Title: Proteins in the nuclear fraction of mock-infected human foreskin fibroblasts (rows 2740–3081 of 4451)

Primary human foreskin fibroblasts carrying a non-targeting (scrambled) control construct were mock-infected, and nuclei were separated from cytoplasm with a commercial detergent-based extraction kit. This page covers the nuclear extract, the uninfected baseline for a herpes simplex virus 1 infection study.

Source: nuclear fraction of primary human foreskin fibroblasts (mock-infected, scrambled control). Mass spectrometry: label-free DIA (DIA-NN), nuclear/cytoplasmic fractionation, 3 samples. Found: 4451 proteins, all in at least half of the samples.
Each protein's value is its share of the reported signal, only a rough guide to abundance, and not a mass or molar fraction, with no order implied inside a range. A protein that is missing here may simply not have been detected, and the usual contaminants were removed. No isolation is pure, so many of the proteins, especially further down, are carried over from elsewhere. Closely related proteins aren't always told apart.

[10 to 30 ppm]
Protein AAR2 homolog (AAR2); ATP-binding cassette sub-family F member 1 (ABCF1): annotated in: cytoplasm and nucleus; Medium-chain specific acyl-CoA dehydrogenase, mitochondrial (ACADM): annotated in: mitochondrion; Angiotensin-converting enzyme (ACE): annotated in: cell membrane and cytoplasm; Actin-related protein 6 (ACTR6): annotated in: cytoplasm and cytoskeleton; Disintegrin and metalloproteinase domain-containing protein 12 (ADAM12): annotated in: cell membrane and secreted; Double-stranded RNA-specific editase 1 (ADARB1): annotated in: nucleus and nucleolus; Actin filament-associated protein 1 (AFAP1): annotated in: cytoplasm and cytoskeleton; 1-acyl-sn-glycerol-3-phosphate acyltransferase gamma (AGPAT3): annotated in: endoplasmic reticulum and nucleus; Transcription factor Gibbin (AHDC1): annotated in: nucleus and chromosome; Aminoacyl tRNA synthase complex-interacting multifunctional protein 2 (AIMP2): annotated in: cytoplasm and cytosol; Adenylate kinase 2, mitochondrial (AK2): annotated in: mitochondrion; Adenylate kinase isoenzyme 5 (AK5): annotated in: cytoplasm; A-kinase anchor protein 12 (AKAP12): annotated in: cytoplasm and cell cortex; Aldo-keto reductase family 1 member A1 (AKR1A1): annotated in: cytoplasm and cytosol; Ankyrin repeat domain-containing protein 30B (ANKRD30B); Gamma-secretase subunit APH-1B (APH1B): annotated in: membrane; MICOS complex subunit MIC26 (APOO): annotated in: mitochondrion and secreted; AT-rich interactive domain-containing protein 4B (ARID4B): annotated in: nucleus and cytoplasm; LisH domain-containing protein ARMC9 (ARMC9): annotated in: cytoplasm and cytoskeleton; Serine-protein kinase ATM (ATM): annotated in: nucleus and cytoplasmic vesicle; BAG family molecular chaperone regulator 3 (BAG3): annotated in: nucleus and cytoplasm; Bcl-2 homologous antagonist/killer (BAK1): annotated in: mitochondrion; Bromodomain adjacent to zinc finger domain protein 2A (BAZ2A): annotated in: nucleus and nucleolus; Basal cell adhesion molecule (BCAM): annotated in: cell membrane; BRCA2 and CDKN1A-interacting protein (BCCIP): annotated in: nucleus and cytoplasm.
Breast cancer metastasis-suppressor 1 (BRMS1): annotated in: nucleus and cytoplasm; TATA-binding protein-associated factor 172 (BTAF1): annotated in: nucleus; Complement C3 (C3): annotated in: secreted and cell surface; Calcium-binding and coiled-coil domain-containing protein 2 (CALCOCO2): annotated in: cytoplasm and perinuclear region; Soluble calcium-activated nucleotidase 1 (CANT1): annotated in: endoplasmic reticulum and Golgi; Cysteine--tRNA ligase, cytoplasmic (CARS1): annotated in: cytoplasm; Carbonyl reductase [NADPH] 3 (CBR3): annotated in: cytoplasm; E3 SUMO-protein ligase CBX4 (CBX4): annotated in: nucleus; Coiled-coil domain-containing protein 124 (CCDC124): annotated in: cytoplasm and cytoskeleton; Coiled-coil domain-containing protein 71 (CCDC71); Monocyte differentiation antigen CD14 (CD14): annotated in: cell membrane and secreted; CD9 antigen (CD9): annotated in: cell membrane and membrane; Serine/threonine-protein kinase MRCK beta (CDC42BPB): annotated in: cytoplasm and cell membrane; Histone H3-like centromeric protein A (CENPA): annotated in: nucleus and chromosome; Centromere protein P (CENPP): annotated in: nucleus and chromosome; Centrosomal protein of 192 kDa (CEP192): annotated in: cytoplasm and cytoskeleton; Centrosome-associated protein CEP250 (CEP250): annotated in: cytoplasm and perinuclear region; Centrosomal protein of 89 kDa (CEP89): annotated in: cytoplasm and cytosol; Inactive glycosyltransferase 25 family member 3 (CERCAM): annotated in: endoplasmic reticulum; Centrin-2 (CETN2): annotated in: cytoplasm and cytoskeleton; Cyclic GMP-AMP synthase (CGAS): annotated in: nucleus and chromosome; Chondroitin sulfate synthase 2 (CHPF): annotated in: Golgi and cytoplasm; Carbohydrate sulfotransferase 3 (CHST3): annotated in: Golgi; Dual specificity protein kinase CLK3 (CLK3): annotated in: nucleus and cytoplasm; Mitochondrial disaggregase (CLPB): annotated in: mitochondrion; UMP-CMP kinase (CMPK1): annotated in: nucleus and cytoplasm.
Cytosolic non-specific dipeptidase (CNDP2): annotated in: cytoplasm; Nuclear envelope phosphatase-regulatory subunit 1 (CNEP1R1): annotated in: nucleus and cytoplasm; Metal transporter CNNM3 (CNNM3): annotated in: cell membrane; Centrobin (CNTROB): annotated in: cytoplasm and cytoskeleton; Catechol O-methyltransferase (COMT): annotated in: cytoplasm and cell membrane; Cytochrome c oxidase subunit 7A2-like, mitochondrial (COX7A2L): annotated in: mitochondrion; Carboxypeptidase D (CPD): annotated in: cell membrane; Copine-3 (CPNE3): annotated in: nucleus and cytoplasm; Oxygen-dependent coproporphyrinogen-III oxidase, mitochondrial (CPOX): annotated in: mitochondrion; Carnitine O-palmitoyltransferase 1, liver isoform (CPT1A): annotated in: mitochondrion; Cellular retinoic acid-binding protein 2 (CRABP2): annotated in: cytoplasm and endoplasmic reticulum; Cystatin-C (CST3): annotated in: secreted; Cullin-3 (CUL3): annotated in: nucleus and Golgi; Protein CUSTOS (CUSTOS): annotated in: nucleus; Pre-mRNA-splicing factor CWC25 homolog (CWC25): annotated in: nucleus; Cytochrome b5 type B (CYB5B): annotated in: mitochondrion; Disheveled-associated activator of morphogenesis 2 (DAAM2); DDB1- and CUL4-associated factor 1 (DCAF1): annotated in: cytoplasm and nucleus; Dynactin subunit 1 (DCTN1): annotated in: cytoplasm and cytoskeleton; Microprocessor complex subunit DGCR8 (DGCR8): annotated in: nucleus and nucleolus; Protein diaphanous homolog 1 (DIAPH1): annotated in: cell membrane and cell projection; Disco-interacting protein 2 homolog C (DIP2C); Disks large homolog 5 (DLG5): annotated in: cell junction and cell membrane; DnaJ homolog subfamily B member 11 (DNAJB11): annotated in: endoplasmic reticulum; DnaJ homolog subfamily C member 16 (DNAJC16): annotated in: endoplasmic reticulum; DnaJ homolog subfamily C member 8 (DNAJC8): annotated in: nucleus.
Deoxynucleotidyltransferase terminal-interacting protein 1 (DNTTIP1): annotated in: nucleus; Ribonuclease 3 (DROSHA): annotated in: nucleus and nucleolus; Dynein light chain roadblock-type 1 (DYNLRB1): annotated in: cytoplasm and cytoskeleton; Enhancer of mRNA-decapping protein 3 (EDC3): annotated in: cytoplasm and p-body; EH domain-containing protein 4 (EHD4): annotated in: early endosome membrane and recycling endosome membrane; Eukaryotic translation initiation factor 5 (EIF5): annotated in: cytoplasm; EARP and GARP complex-interacting protein 1 (EIPR1): annotated in: Golgi; Elongin-C (ELOC): annotated in: nucleus; Enhancer of polycomb homolog 1 (EPC1): annotated in: nucleus and cytoplasm; Ectopic P granules protein 5 homolog (EPG5): annotated in: cytoplasm and perinuclear region; Epoxide hydrolase 1 (EPHX1): annotated in: microsome membrane and endoplasmic reticulum; Epidermal growth factor receptor substrate 15-like 1 (EPS15L1): annotated in: cell membrane and nucleus; Endoplasmic reticulum-Golgi intermediate compartment protein 3 (ERGIC3): annotated in: endoplasmic reticulum and Golgi; Protein FAM3A (FAM3A): annotated in: secreted; Formin-like protein 3 (FMNL3): annotated in: cytoplasm and cell membrane; FYVE and coiled-coil domain-containing protein 1 (FYCO1): annotated in: cytoplasmic vesicle and autophagosome; Frizzled-7 (FZD7): annotated in: cell membrane and endosome membrane; Galactokinase (GALK1); Polypeptide N-acetylgalactosaminyltransferase 10 (GALNT10): annotated in: Golgi; Polypeptide N-acetylgalactosaminyltransferase 4 (GALNT4): annotated in: Golgi; Stalled ribosome sensor GCN1 (GCN1): annotated in: cytoplasm; Glutaminase kidney isoform, mitochondrial (GLS): annotated in: mitochondrion and cytoplasm; N-acetylglucosamine-6-sulfatase (GNS): annotated in: lysosome; Golgin subfamily A member 4 (GOLGA4): annotated in: cytoplasm and Golgi; Golgi membrane protein 1 (GOLM1): annotated in: Golgi; Golgi SNAP receptor complex member 2 (GOSR2): annotated in: Golgi and endoplasmic reticulum.
G-protein-signaling modulator 1 (GPSM1): annotated in: cytoplasm and cytosol; GDNF-inducible zinc finger protein 1 (GZF1): annotated in: cytoplasm and nucleus; Intracellular hyaluronan-binding protein 4 (HABP4): annotated in: nucleus and cytoplasm; Very-long-chain (3R)-3-hydroxyacyl-CoA dehydratase 4 (HACD4): annotated in: endoplasmic reticulum; Hydroxyacyl-coenzyme A dehydrogenase, mitochondrial (HADH): annotated in: mitochondrion; Holocytochrome c-type synthase (HCCS): annotated in: mitochondrion and membrane; Host cell factor 2 (HCFC2): annotated in: cytoplasm and nucleus; Hepatoma-derived growth factor (HDGF): annotated in: nucleus and cytoplasm; Probable E3 ubiquitin-protein ligase HERC4 (HERC4): annotated in: cytoplasm and cytosol; Beta-hexosaminidase subunit beta (HEXB): annotated in: lysosome and cytoplasmic vesicle; Adenosine 5'-monophosphoramidase HINT1 (HINT1): annotated in: cytoplasm and nucleus; GTPase HRas (HRAS): annotated in: cell membrane and Golgi; Protein HTATIP2 (HTATIP2): annotated in: cytoplasm; Inhibitor of nuclear factor kappa-B kinase subunit beta (IKBKB): annotated in: cytoplasm and nucleus; Integrator complex subunit 6-like (INTS6L/INTS6); Kelch-like protein 7 (KLHL7): annotated in: nucleus and cytoplasm; Laminin subunit beta-1 (LAMB1): annotated in: secreted and extracellular space; Xylosyl- and glucuronyltransferase LARGE1 (LARGE1): annotated in: Golgi; DNA ligase 3 (LIG3): annotated in: mitochondrion and nucleus; Lethal(2) giant larvae protein homolog 1 (LLGL1): annotated in: early endosome membrane and Golgi; Lipase maturation factor 2 (LMF2): annotated in: endoplasmic reticulum; Leiomodin-1 (LMOD1): annotated in: cytoplasm and myofibril; Lon protease homolog, mitochondrial (LONP1): annotated in: mitochondrion; Lysyl oxidase homolog 2 (LOXL2): annotated in: secreted and extracellular space; Ligand-dependent nuclear receptor-interacting factor 1 (LRIF1): annotated in: chromosome and nucleus; Leucine-rich repeat-containing protein 47 (LRRC47).
Volume-regulated anion channel subunit LRRC8A (LRRC8A): annotated in: cell membrane and lysosome; Limbic system-associated membrane protein (LSAMP): annotated in: cell membrane; Protein LSM12 (LSM12): annotated in: cytoplasm; Putative nucleotidyltransferase MAB21L1 (MAB21L1/MAB21L2): annotated in: nucleus; MAD2L1-binding protein (MAD2L1BP): annotated in: nucleus and cytoplasm; Transcription factor MafF (MAFF): annotated in: nucleus; Mitogen-activated protein kinase kinase kinase 20 (MAP3K20): annotated in: cytoplasm and nucleus; Mesoderm-specific transcript homolog protein (MEST): annotated in: endoplasmic reticulum; Calcium uptake protein 2, mitochondrial (MICU2): annotated in: mitochondrion; Macrophage migration inhibitory factor (MIF): annotated in: secreted and cytoplasm; 72 kDa type IV collagenase (MMP2): annotated in: secreted and extracellular space; Mannose-P-dolichol utilization defect 1 protein (MPDU1): annotated in: membrane; Multiple PDZ domain protein (MPDZ): annotated in: cell membrane and apical cell membrane; Large ribosomal subunit protein uL14m (MRPL14): annotated in: mitochondrion; Large ribosomal subunit protein uL15m (MRPL15): annotated in: mitochondrion; Large ribosomal subunit protein uL22m (MRPL22): annotated in: mitochondrion; Large ribosomal subunit protein uL24m (MRPL24): annotated in: mitochondrion; Large ribosomal subunit protein mL63 (MRPL57): annotated in: mitochondrion; Cytochrome c oxidase subunit 3 (MT-CO3): annotated in: mitochondrion; S-methyl-5'-thioadenosine phosphorylase (MTAP): annotated in: cytoplasm and nucleus; Translation initiation factor IF-2, mitochondrial (MTIF2): annotated in: mitochondrion; Diphosphomevalonate decarboxylase (MVD): annotated in: cytoplasm; Unconventional myosin-If (MYO1F/MYO1E); Gamma-soluble NSF attachment protein (NAPG): annotated in: membrane and Golgi; NADH dehydrogenase [ubiquinone] 1 alpha subcomplex subunit 6 (NDUFA6): annotated in: mitochondrion; NADH dehydrogenase [ubiquinone] 1 beta subcomplex subunit 8, mitochondrial (NDUFB8): annotated in: mitochondrion.
NADH dehydrogenase [ubiquinone] iron-sulfur protein 6, mitochondrial (NDUFS6): annotated in: mitochondrion; Adaptin ear-binding coat-associated protein 2 (NECAP2): annotated in: cytoplasmic vesicle and clathrin-coated vesicle membrane; Negative elongation factor A (NELFA): annotated in: nucleus; Nuclear factor of activated T-cells 5 (NFAT5): annotated in: nucleus and cytoplasm; Actin remodeling regulator NHS (NHS): annotated in: apical cell membrane and cell projection; Nucleoside diphosphate kinase A (NME1): annotated in: cytoplasm and nucleus; Nicotinamide N-methyltransferase (NNMT): annotated in: cytoplasm; Puromycin-sensitive aminopeptidase (NPEPPS): annotated in: cytoplasm and cytosol; NAD(P)H dehydrogenase [quinone] 1 (NQO1): annotated in: cytoplasm and cytosol; Nuclear receptor subfamily 0 group B member 1 (NR0B1): annotated in: nucleus and cytoplasm; E3 SUMO-protein ligase NSE2 (NSMCE2): annotated in: nucleus and chromosome; 28S rRNA (cytosine-C(5))-methyltransferase (NSUN5): annotated in: nucleus and nucleolus; 2-oxoglutarate and iron-dependent oxygenase domain-containing protein 3 (OGFOD3): annotated in: membrane; Obg-like ATPase 1 (OLA1): annotated in: cytoplasm and nucleus; Mitochondrial import inner membrane translocase subunit TIM16 (PAM16): annotated in: mitochondrion; Alpha-parvin (PARVA): annotated in: cell junction and focal adhesion; Pecanex-like protein 3 (PCNX3): annotated in: membrane; Prenylcysteine oxidase 1 (PCYOX1): annotated in: lysosome; Protein disulfide-isomerase A5 (PDIA5): annotated in: endoplasmic reticulum; Xaa-Pro dipeptidase (PEPD); Peroxisomal membrane protein PEX13 (PEX13): annotated in: peroxisome; Peroxisomal membrane protein PEX16 (PEX16): annotated in: peroxisome; Pleckstrin homology-like domain family B member 1 (PHLDB1); PIN2/TERF1-interacting telomerase inhibitor 1 (PINX1): annotated in: nucleus and nucleolus; Phosphatidylinositol 4-phosphate 5-kinase type-1 gamma (PIP5K1C): annotated in: cell membrane and endomembrane system; Urokinase plasminogen activator surface receptor (PLAUR): annotated in: cell membrane and cell projection.
Putative phospholipase B-like 2 (PLBD2): annotated in: lysosome; Plexin-B2 (PLXNB2): annotated in: cell membrane; Podocan (PODN): annotated in: secreted and extracellular space; Protein O-mannosyl-transferase 2 (POMT2): annotated in: endoplasmic reticulum; Ribonuclease P/MRP protein subunit POP5 (POP5): annotated in: nucleus and nucleolus; Protein phosphatase 1 regulatory subunit 12C (PPP1R12C): annotated in: cytoplasm and cytoskeleton; Serine/threonine-protein phosphatase 4 catalytic subunit (PPP4C): annotated in: cytoplasm and nucleus; Serine/threonine-protein phosphatase 4 regulatory subunit 3A (PPP4R3A): annotated in: cytoplasm and cytoskeleton; Prolyl endopeptidase (PREP): annotated in: cytoplasm; 5'-AMP-activated protein kinase catalytic subunit alpha-1 (PRKAA1): annotated in: cytoplasm and nucleus; Protein PRRC2B (PRRC2B); Proteasome subunit beta type-10 (PSMB10): annotated in: cytoplasm and nucleus; Tyrosine-protein phosphatase non-receptor type 14 (PTPN14): annotated in: cytoplasm and cytoskeleton; Pituitary tumor-transforming gene 1 protein-interacting protein (PTTG1IP): annotated in: membrane and cytoplasm; PWWP domain-containing protein 2A (PWWP2A): annotated in: nucleus; Glycogen phosphorylase, brain form (PYGB); Queuosine 5'-phosphate N-glycosylase/hydrolase (QNG1); Ras-related protein Rab-1B (RAB1B): annotated in: cytoplasm and membrane; Ras-related protein Rab-21 (RAB21): annotated in: endoplasmic reticulum and Golgi; Ras-related protein Rab-23 (RAB23): annotated in: cell membrane and cytoplasm; Ras-related protein Rab-34 (RAB34): annotated in: cytoplasm and Golgi; Ras association domain-containing protein 8 (RASSF8); Ribosomal biogenesis factor (RBIS): annotated in: nucleus and nucleolus; RNA-binding motif protein, X-linked 2 (RBMX2): annotated in: nucleus; Regulator of G-protein signaling 17 (RGS17): annotated in: membrane and synapse; Rhomboid domain-containing protein 2 (RHBDD2): annotated in: Golgi.
Chaperone Ric-8A (RIC8A): annotated in: cytoplasm and cell cortex; Ras and Rab interactor 1 (RIN1): annotated in: cytoplasm and membrane; Regulator of MON1-CCZ1 complex (RMC1): annotated in: lysosome and late endosome membrane; Required for meiotic nuclear division protein 1 homolog (RMND1): annotated in: mitochondrion; E3 ubiquitin-protein transferase RMND5A (RMND5A): annotated in: nucleus and nucleoplasm; E3 ubiquitin-protein ligase RNF170 (RNF170): annotated in: endoplasmic reticulum; Large ribosomal subunit protein eL43 (RPL37A): annotated in: cytoplasm; Ribonuclease P protein subunit p25-like protein (RPP25L): annotated in: nucleus; Regulatory-associated protein of mTOR (RPTOR): annotated in: lysosome and cytoplasm; Protein Smaug homolog 1 (SAMD4A): annotated in: cytoplasm and cell projection; NAD(+) hydrolase SARM1 (SARM1): annotated in: cytoplasm and cell projection; Protein SCAF11 (SCAF11): annotated in: nucleus; Syndecan-2 (SDC2): annotated in: membrane; Succinate dehydrogenase [ubiquinone] flavoprotein subunit, mitochondrial (SDHA): annotated in: mitochondrion; Protein sidekick-1 (SDK1): annotated in: cell membrane and synapse; Protein transport protein Sec24D (SEC24D): annotated in: cytoplasmic vesicle and copii-coated vesicle membrane; Protein sel-1 homolog 1 (SEL1L): annotated in: endoplasmic reticulum; Sestrin-2 (SESN2): annotated in: cytoplasm; Histone-lysine N-methyltransferase SETDB1 (SETDB1): annotated in: nucleus and cytoplasm; Probable helicase senataxin (SETX): annotated in: nucleus and nucleoplasm; Splicing factor 3B subunit 5 (SF3B5): annotated in: nucleus; SAGA-associated factor 29 (SGF29): annotated in: nucleus; Endophilin-A2 (SH3GL1): annotated in: cytoplasm and early endosome membrane; SH3 and PX domain-containing protein 2B (SH3PXD2B): annotated in: cytoplasm and cell projection; Shiftless antiviral inhibitor of ribosomal frameshifting protein (SHFL): annotated in: cytoplasm and nucleus; SID1 transmembrane family member 2 (SIDT2): annotated in: lysosome and cell membrane.
Solute carrier family 12 member 5 (SLC12A5/SLC12A4): annotated in: cell membrane and cell projection; Sialin (SLC17A5): annotated in: basolateral cell membrane and cytoplasmic vesicle; Mitochondrial dicarboxylate carrier (SLC25A10): annotated in: mitochondrion; Sulfate transporter (SLC26A2): annotated in: cell membrane and apical cell membrane; Long-chain fatty acid transport protein 1 (SLC27A1): annotated in: cell membrane and endomembrane system; Sodium/calcium exchanger 1 (SLC8A1): annotated in: cell membrane; SMC5-SMC6 complex localization factor protein 2 (SLF2): annotated in: nucleus and pml body; Structural maintenance of chromosomes protein 2 (SMC2): annotated in: nucleus and cytoplasm; Structural maintenance of chromosomes protein 4 (SMC4): annotated in: nucleus and cytoplasm; Smoothelin (SMTN): annotated in: cytoplasm and cytoskeleton; Sorting nexin-2 (SNX2): annotated in: early endosome membrane and cell projection; Sp110 nuclear body protein (SP110): annotated in: nucleus; Signal recognition particle receptor subunit alpha (SRPRA): annotated in: endoplasmic reticulum; Signal transducer and activator of transcription 2 (STAT2): annotated in: cytoplasm and nucleus; Stromal interaction molecule 1 (STIM1): annotated in: cell membrane and endoplasmic reticulum; Stathmin (STMN1): annotated in: cytoplasm and cytoskeleton; Striatin-interacting protein 1 (STRIP1): annotated in: cytoplasm; Syntaxin-6 (STX6): annotated in: Golgi and recycling endosome membrane; Syntaxin-binding protein 1 (STXBP1): annotated in: cytoplasm and cytosol; Formylglycine-generating enzyme (SUMF1): annotated in: endoplasmic reticulum; Small ubiquitin-related modifier 3 (SUMO3): annotated in: cytoplasm and nucleus; Transcription factor SPT20 homolog (SUPT20H): annotated in: nucleus; Syncoilin (SYNC): annotated in: cytoplasm and perinuclear region; Protein SYS1 homolog (SYS1): annotated in: Golgi; Transcriptional adapter 3 (TADA3): annotated in: nucleus; TAF5-like RNA polymerase II p300/CBP-associated factor-associated factor 65 kDa subunit 5L (TAF5L): annotated in: nucleus.
Transcription initiation factor TFIID subunit 7 (TAF7): annotated in: nucleus; Threonine--tRNA ligase 1, cytoplasmic (TARS1): annotated in: cytoplasm; Tectonic-2 (TCTN2): annotated in: membrane and cytoplasm; Dimethyladenosine transferase 1, mitochondrial (TFB1M): annotated in: mitochondrion; Transforming growth factor beta-1-induced transcript 1 protein (TGFB1I1): annotated in: cell junction and focal adhesion; 52 kDa repressor of the inhibitor of the protein kinase (THAP12); Protein THEM6 (THEM6): annotated in: secreted; Cytotoxic granule associated RNA binding protein TIA1 (TIA1): annotated in: nucleus and cytoplasm; Transmembrane and coiled-coil domain-containing protein 3 (TMCO3): annotated in: membrane; Transmembrane protein 120A (TMEM120A): annotated in: cell membrane and nucleus; Transmembrane protein 222 (TMEM222): annotated in: membrane and cell projection; Transmembrane protein 35B (TMEM35B): annotated in: membrane; Transmembrane protein 47 (TMEM47): annotated in: membrane and cell junction; Meckelin (TMEM67): annotated in: cell membrane and endoplasmic reticulum; Thioredoxin-related transmembrane protein 2 (TMX2): annotated in: endoplasmic reticulum and mitochondrion; Trinucleotide repeat-containing gene 18 protein (TNRC18); Tensin-3 (TNS3): annotated in: cell junction and focal adhesion; Apoptosis-stimulating of p53 protein 2 (TP53BP2): annotated in: cytoplasm and perinuclear region; Tumor protein p53-inducible protein 11 (TP53I11): annotated in: membrane; Two pore channel protein 1 (TPCN1): annotated in: lysosome and endosome membrane; TPR and ankyrin repeat-containing protein 1 (TRANK1); Heat shock protein 75 kDa, mitochondrial (TRAP1): annotated in: mitochondrion; E3 ubiquitin-protein ligase TRIM38 (TRIM38): annotated in: cytoplasm; E3 ubiquitin-protein ligase TRIM41 (TRIM41): annotated in: cytoplasm and nucleus; Short transient receptor potential channel 4 (TRPC4): annotated in: cell membrane; Testis-specific Y-encoded-like protein 5 (TSPYL5).
Dolichyl-diphosphooligosaccharide--protein glycosyltransferase subunit TUSC3 (TUSC3): annotated in: endoplasmic reticulum; Thioredoxin domain-containing protein 12 (TXNDC12): annotated in: endoplasmic reticulum; Ubiquitin-associated domain-containing protein 2 (UBAC2): annotated in: endoplasmic reticulum; Ubiquitin recognition factor in ER-associated degradation protein 1 (UFD1): annotated in: nucleus and cytoplasm; UTP--glucose-1-phosphate uridylyltransferase (UGP2): annotated in: cytoplasm; General vesicular transport factor p115 (USO1): annotated in: cytoplasm and cytosol; Ubiquitin carboxyl-terminal hydrolase 9X (USP9X): annotated in: cytoplasm and cytosol; Vesicle-associated membrane protein 7 (VAMP7): annotated in: cytoplasmic vesicle and secretory vesicle membrane; Vasorin (VASN): annotated in: membrane and secreted; Vacuolar protein sorting-associated protein 29 (VPS29): annotated in: cytoplasm and membrane; Vacuolar protein sorting-associated protein 4A (VPS4A): annotated in: late endosome membrane and midbody; von Willebrand factor A domain-containing protein 8 (VWA8): annotated in: mitochondrion and peroxisome; Tryptophan--tRNA ligase, cytoplasmic (WARS1): annotated in: cytoplasm; WASH complex subunit 3 (WASHC3): annotated in: early endosome; Transcriptional coactivator YAP1 (YAP1): annotated in: cytoplasm and nucleus; Tyrosine--tRNA ligase, cytoplasmic (YARS1): annotated in: cytoplasm and nucleus; Transcriptional repressor protein YY1 (YY1): annotated in: nucleus; Zinc finger CCCH domain-containing protein 7A (ZC3H7A): annotated in: nucleus; Zinc finger CCCH-type antiviral protein 1 (ZC3HAV1): annotated in: cytoplasm and nucleus; Palmitoyltransferase ZDHHC8 (ZDHHC8): annotated in: Golgi and mitochondrion; Zinc finger E-box-binding homeobox 2 (ZEB2): annotated in: nucleus and chromosome; Zinc fingers and homeoboxes protein 2 (ZHX2): annotated in: nucleus; Zinc finger MYM-type protein 3 (ZMYM3): annotated in: nucleus; Zinc finger protein 280C (ZNF280C): annotated in: nucleus; Zinc finger protein 280D (ZNF280D): annotated in: nucleus; Zinc finger protein 358 (ZNF358): annotated in: nucleus.

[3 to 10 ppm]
Actin-related protein 8 (ACTR8): annotated in: nucleus and chromosome; Adenylosuccinate synthetase isozyme 2 (ADSS2): annotated in: cytoplasm and mitochondrion; Beta-1,4-galactosyltransferase 1 (B4GALT1): annotated in: Golgi and cell membrane; Centromere protein T (CENPT): annotated in: nucleus and chromosome; Centromere protein V (CENPV): annotated in: chromosome and centromere; Centrosomal protein of 135 kDa (CEP135): annotated in: cytoplasm and cytoskeleton; Spliceosome-associated protein CWC27 homolog (CWC27): annotated in: nucleus; Dynamin-binding protein (DNMBP): annotated in: cytoplasm and Golgi; Eukaryotic translation initiation factor 4E (EIF4E): annotated in: cytoplasm and p-body; Ephrin type-A receptor 2 (EPHA2): annotated in: cell membrane and cell projection; Trifunctional purine biosynthetic protein adenosine-3 (GART); Beta-1,3-galactosyl-O-glycosyl-glycoprotein beta-1,6-N-acetylglucosaminyltransferase 4 (GCNT4): annotated in: Golgi; GRB10-interacting GYF protein 2 (GIGYF2); Putative heat shock protein HSP 90-beta 4 (HSP90AB4P): annotated in: cytoplasm; Laminin subunit gamma-1 (LAMC1): annotated in: secreted and extracellular space; Protein MCM10 homolog (MCM10): annotated in: nucleus; Microspherule protein 1 (MCRS1): annotated in: nucleus and nucleolus; Large ribosomal subunit protein bL12m (MRPL12): annotated in: mitochondrion; NADH-ubiquinone oxidoreductase chain 5 (MT-ND5): annotated in: mitochondrion; NADH dehydrogenase [ubiquinone] 1 alpha subcomplex assembly factor 4 (NDUFAF4): annotated in: mitochondrion and membrane; Neurogenic locus notch homolog protein 2 (NOTCH2): annotated in: cell membrane and nucleus; Oxytocin receptor (OXTR): annotated in: cell membrane; RNA-binding protein 6 (RBM6): annotated in: nucleus; Rhomboid-related protein 4 (RHBDD1): annotated in: endoplasmic reticulum and mitochondrion; Leucine-rich repeat protein SHOC-2 (SHOC2): annotated in: cytoplasm and nucleus; Sodium-coupled neutral amino acid symporter 1 (SLC38A1): annotated in: cell membrane; TBC1 domain family member 2A (TBC1D2): annotated in: cytoplasm and cytoplasmic vesicle; Protein-tyrosine sulfotransferase 1 (TPST1): annotated in: Golgi; Vacuolar protein sorting-associated protein 45 (VPS45): annotated in: Golgi and endosome membrane.
Zinc finger homeobox protein 3 (ZFHX3): annotated in: nucleus and cytoplasm.